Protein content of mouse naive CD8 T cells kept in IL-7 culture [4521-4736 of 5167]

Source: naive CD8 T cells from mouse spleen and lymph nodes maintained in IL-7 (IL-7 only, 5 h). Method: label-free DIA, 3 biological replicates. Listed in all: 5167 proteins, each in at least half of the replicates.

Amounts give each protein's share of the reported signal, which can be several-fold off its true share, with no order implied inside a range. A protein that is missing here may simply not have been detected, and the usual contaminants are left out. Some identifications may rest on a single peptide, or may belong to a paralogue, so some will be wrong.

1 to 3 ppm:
Alg1 (Chitobiosyldiphosphodolichol beta-mannosyltransferase); Gipc1 (PDZ domain-containing protein GIPC1); Prkar2b (cAMP-dependent protein kinase type II-beta regulatory subunit); Rnaseh1 (Ribonuclease H1); Urgcp (Up-regulator of cell proliferation); Wwp2 (NEDD4-like E3 ubiquitin-protein ligase WWP2); Znf524 (Zinc finger protein 524); Znf771 (Zinc finger protein 771).

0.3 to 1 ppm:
Aars2 (Alanine--tRNA ligase, mitochondrial); Acsf3 (Malonate--CoA ligase ACSF3, mitochondrial); Aff3 (AF4/FMR2 family member 3); Agpat4 (1-acyl-sn-glycerol-3-phosphate acyltransferase delta); Ahnak2 (AHNAK nucleoprotein 2); Ahsa2 (Activator of 90 kDa heat shock protein ATPase homolog 2); Aida (Axin interactor, dorsalization-associated protein); Aim2 (Interferon-inducible protein AIM2); Anks1a (Ankyrin repeat and SAM domain-containing protein 1A); Ap3s2 (AP-3 complex subunit sigma-2); Arhgap18 (Rho GTPase-activating protein 18); Arih2 (E3 ubiquitin-protein ligase ARIH2); Ark2n (Protein ARK2N); Atg2a (Autophagy-related protein 2 homolog A); Atn1 (Atrophin-1).
Atraid (All-trans retinoic acid-induced differentiation factor); Avl9 (Late secretory pathway protein AVL9 homolog); Bckdhb (2-oxoisovalerate dehydrogenase subunit beta, mitochondrial); Bloc1s1 (Biogenesis of lysosome-related organelles complex 1 subunit 1); Brms1 (Breast cancer metastasis-suppressor 1 homolog); Calhm6 (Calcium homeostasis modulator protein 6); Ccdc174 (Coiled-coil domain-containing protein 174); Ccny (Cyclin-Y); Cd38 (ADP-ribosyl cyclase/cyclic ADP-ribose hydrolase 1); Cdc26 (Anaphase-promoting complex subunit CDC26); Chmp7 (Charged multivesicular body protein 7); Cib1 (Calcium and integrin-binding protein 1); Ckap4 (Cytoskeleton-associated protein 4); Cklf (Chemokine-like factor); Cntrob (Centrobin).
Cog3 (Conserved oligomeric Golgi complex subunit 3); Cog7 (Conserved oligomeric Golgi complex subunit 7); Ctbs (Di-N-acetylchitobiase); Ctdsp1 (Carboxy-terminal domain RNA polymerase II polypeptide A small phosphatase 1); Cyb5r4 (Cytochrome b5 reductase 4); Dars2 (Aspartate--tRNA ligase, mitochondrial); Dop1b (Protein DOP1B); Eny2 (Transcription and mRNA export factor ENY2); Erlin1 (Erlin-1); Fah (Fumarylacetoacetase); Fam168a (Protein FAM168A); Fam234a (Protein FAM234A); Fam241a (Uncharacterized protein FAM241A); Fig4 (Polyphosphoinositide phosphatase); Foxj2 (Forkhead box protein J2).
Fundc2 (FUN14 domain-containing protein 2); Gaa (Lysosomal alpha-glucosidase); Gale (UDP-glucose 4-epimerase); Gatb (Glutamyl-tRNA(Gln) amidotransferase subunit B, mitochondrial); Gbp5 (Guanylate-binding protein 5); Gcnt1 (Beta-1,3-galactosyl-O-glycosyl-glycoprotein beta-1,6-N-acetylglucosaminyltransferase); Gpn1 (GPN-loop GTPase 1); Gpr180 (Integral membrane protein GPR180); Gpsm3 (G-protein-signaling modulator 3); Gtf2h3 (General transcription factor IIH subunit 3); Gtpbp2 (GTP-binding protein 2); Gzmb (Granzyme B(G,H)); Haus1 (HAUS augmin-like complex subunit 1); Hcfc2 (Host cell factor 2); Hmgn3 (High mobility group nucleosome-binding domain-containing protein 3).
Hps1 (BLOC-3 complex member HPS1); Ids (Iduronate 2-sulfatase); Igf2bp3 (Insulin-like growth factor 2 mRNA-binding protein 3); Ilrun (Protein ILRUN); Ino80c (INO80 complex subunit C); Itch (E3 ubiquitin-protein ligase Itchy); Itgav (Integrin alpha-V); Jmjd1c (Probable JmjC domain-containing histone demethylation protein 2C); Kansl2 (KAT8 regulatory NSL complex subunit 2); Kbtbd4 (Kelch repeat and BTB domain-containing protein 4); Kdelr1 (ER lumen protein-retaining receptor 1); Kdm4b (Lysine-specific demethylase 4B); Klf2 (Krueppel-like factor 2); Krt18 (Keratin, type I cytoskeletal 18); Lamtor1 (Ragulator complex protein LAMTOR1).
Lcat (Phosphatidylcholine-sterol acyltransferase); Lclat1 (Lysocardiolipin acyltransferase 1); Lipt1 (Lipoyl amidotransferase LIPT1, mitochondrial); Lpp (Lipoma-preferred partner homolog); Lrif1 (Ligand-dependent nuclear receptor-interacting factor 1); Lss (Lanosterol synthase); Marf1 (Meiosis regulator and mRNA stability factor 1); Mark3 (MAP/microtubule affinity-regulating kinase 3); Mast3 (Microtubule-associated serine/threonine-protein kinase 3); Mbnl3 (Muscleblind-like protein 3); Mbp (Myelin basic protein); Mcur1 (Mitochondrial calcium uniporter regulator 1); Mettl13 (eEF1A lysine and N-terminal methyltransferase); Mib1 (E3 ubiquitin-protein ligase MIB1); Mknk1 (MAP kinase-interacting serine/threonine-protein kinase 1).
Mlf2 (Myeloid leukemia factor 2); Mllt3 (Protein AF-9); Mrpl34 (Large ribosomal subunit protein bL34m); Mtf2 (Metal-response element-binding transcription factor 2); Mtif3 (Translation initiation factor IF-3, mitochondrial); Mtrfr (Mitochondrial translation release factor in rescue); Mtrr (Methionine synthase reductase); Mysm1 (Deubiquitinase MYSM1); N4bp2l2 (NEDD4-binding protein 2-like 2); Ndufb8 (NADH dehydrogenase [ubiquinone] 1 beta subcomplex subunit 8, mitochondrial); Necap1 (Adaptin ear-binding coat-associated protein 1); Nedd4l (E3 ubiquitin-protein ligase NEDD4-like); Nhej1 (Non-homologous end-joining factor 1); Nme7 (Nucleoside diphosphate kinase homolog 7); Nopchap1 (NOP protein chaperone 1).
Notch1 (Neurogenic locus notch homolog protein 1); Nsun4 (5-cytosine rRNA methyltransferase NSUN4); Nt5c2 (Cytosolic purine 5'-nucleotidase); Odr4 (Protein odr-4 homolog); Ogfod1 (Prolyl 3-hydroxylase OGFOD1); Opa3 (Optic atrophy 3 protein homolog); P01631 (Ig kappa chain V-II region 26-10); Pan2 (PAN2-PAN3 deadenylation complex catalytic subunit Pan2); Papolg (Poly(A) polymerase gamma); Pc (Pyruvate carboxylase, mitochondrial); Pcm1 (Pericentriolar material 1 protein); Pet100 (Protein PET100 homolog, mitochondrial); Pex3 (Peroxisomal biogenesis factor 3); Pfkfb4 (6-phosphofructo-2-kinase/fructose-2,6-bisphosphatase 4); Pgap1 (GPI inositol-deacylase).
Pi4k2a (Phosphatidylinositol 4-kinase type 2-alpha); Pias4 (E3 SUMO-protein ligase PIAS4); Pip4p1 (Type 1 phosphatidylinositol 4,5-bisphosphate 4-phosphatase); Pnkd (Probable thioesterase PNKD); Ppfia1 (Ppfia1 protein); Ppm1k (Protein phosphatase Mn(2+)-dependent 1K); Ppp1r11 (E3 ubiquitin-protein ligase PPP1R11); Prmt9 (Protein arginine N-methyltransferase 9); Prpf18 (Pre-mRNA-splicing factor 18); Psmb5 (Proteasome subunit beta type-5); Ptrhd1 (Putative peptidyl-tRNA hydrolase PTRHD1); Q8C5K5 (Uncharacterized protein CXorf38 homolog); R3hcc1l (Coiled-coil domain-containing protein R3HCC1L); Rab29 (Ras-related protein Rab-7L1); Rab32 (Ras-related protein Rab-32).
Rab33b (Ras-related protein Rab-33B); Rab43 (Ras-related protein Rab-43); Rad17 (Cell cycle checkpoint protein RAD17); Rad54l2 (Helicase ARIP4); Rbsn (Rabenosyn-5); Rcbtb2 (RCC1 and BTB domain-containing protein 2); Rfxap (Regulatory factor X-associated protein); Rinl (Ras and Rab interactor-like protein); Ripk2 (Receptor-interacting serine/threonine-protein kinase 2); Rlig1 (RNA ligase 1); Rlim (E3 ubiquitin-protein ligase RLIM); Rnf14 (E3 ubiquitin-protein ligase RNF14); Rnf169 (E3 ubiquitin-protein ligase RNF169); Rnf220 (E3 ubiquitin-protein ligase Rnf220); Rpa3 (Replication protein A 14 kDa subunit).
Rpp14 (Ribonuclease P protein subunit p14); Rps6kb2 (Ribosomal protein S6 kinase beta-2); Rufy3 (Protein RUFY3); Scamp2 (Secretory carrier-associated membrane protein 2); Scamp4 (Secretory carrier-associated membrane protein 4); Sec24a (Protein transport protein Sec24A); Selenbp1/Selenbp2 (Methanethiol oxidase); Selenos (Selenoprotein S); Sigirr (Single Ig IL-1-related receptor); Slc14a1 (Urea transporter 1); Slc25a19 (Mitochondrial thiamine pyrophosphate carrier); Slc38a1 (Sodium-coupled neutral amino acid symporter 1); Smim26 (Gene model 561, (NCBI)); Sos1 (Son of sevenless homolog 1); Spata6 (Spermatogenesis-associated protein 6).
Spty2d1 (Protein SPT2 homolog); Stau1 (Double-stranded RNA-binding protein Staufen homolog 1); Stx2 (Syntaxin-2); Stx6 (Syntaxin-6); Stxbp5 (Syntaxin-binding protein 5); Taco1 (Translational activator of cytochrome c oxidase 1); Tada2b (Transcriptional adaptor 2B); Taf11 (Transcription initiation factor TFIID subunit 11); Tbc1d10a (TBC1 domain family member 10A); Tbrg1 (Transforming growth factor beta regulator 1); Tcirg1 (V-type proton ATPase subunit a); Tex30 (Testis-expressed protein 30); Tgif1/Tgif2 (Homeobox protein TGIF1); Timmdc1 (Complex I assembly factor TIMMDC1, mitochondrial); Tk2 (Thymidine kinase 2, mitochondrial).
Tmem179b (Transmembrane protein 179B); Tmem260 (Protein O-mannosyl-transferase TMEM260); Tmem41b (Transmembrane protein 41B); Tmem42 (Transmembrane protein 42); Traf3 (TNF receptor-associated factor 3); Trappc1 (Trafficking protein particle complex subunit 1); Trit1 (tRNA dimethylallyltransferase); Trmt10a (tRNA methyltransferase 10 homolog A); Trp53inp1 (Tumor protein p53-inducible nuclear protein 1); Tsc1 (Hamartin); Tsen54 (tRNA-splicing endonuclease subunit Sen54); Ttc14 (Tetratricopeptide repeat protein 14); Ttpal (Alpha-tocopherol transfer protein-like); Tulp3 (Tubby-related protein 3); Tyk2 (Non-receptor tyrosine-protein kinase TYK2).
Tyw1 (S-adenosyl-L-methionine-dependent tRNA 4-demethylwyosine synthase TYW1); Ulk3 (Serine/threonine-protein kinase ULK3); Vps13b (Intermembrane lipid transfer protein VPS13B); Vti1a (Vesicle transport through interaction with t-SNAREs homolog 1A); Vwa8 (von Willebrand factor A domain-containing protein 8); Yif1b (Protein YIF1B); Zfp292 (Zinc finger protein 292); Zmiz2 (Zinc finger MIZ domain-containing protein 2); Zmym4 (Zinc finger MYM-type protein 4); Zmym5 (Zinc finger MYM-type protein 5); Znf32 (Zinc finger protein 32); Znf639 (Zinc finger protein 639); Znf787 (Zinc finger protein 787).